# Oryza sativa 2-isopropylmalate synthase (OsJ_32925)

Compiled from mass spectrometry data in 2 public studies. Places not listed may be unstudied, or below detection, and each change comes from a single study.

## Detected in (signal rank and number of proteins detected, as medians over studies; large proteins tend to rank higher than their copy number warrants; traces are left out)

seed; #77 of 6000 (1 study)
cultured cells; #120 of 1900 (1 study)

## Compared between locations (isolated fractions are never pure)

Oryza sativa; seed vs leaf: 5.5-fold higher (n=3)